LOC100383576, Tubulin beta chain, Zea mays

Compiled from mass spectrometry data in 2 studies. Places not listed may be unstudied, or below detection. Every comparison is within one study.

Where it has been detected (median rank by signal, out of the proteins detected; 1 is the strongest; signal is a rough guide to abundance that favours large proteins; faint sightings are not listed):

- embryo [no. 470 of 1700 (1 study)]
- root [no. 1500 of 5200 (1 study)]
- callus [no. 900 of 1400 (1 study)]

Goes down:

- callus induced in culture from immature zygotic embryos of maize Tuxpeño VS-535 vs immature zygotic embryos of maize Tuxpeño VS-535; callus induced from immature embryo (one month) vs immature embryo: 2.2-fold (n=3)
- callus induced in culture from mature zygotic embryos of maize Tuxpeño VS-535 vs mature zygotic embryos of maize Tuxpeño VS-535; callus induced from mature embryo (one month) vs mature embryo: 3.7-fold (n=3)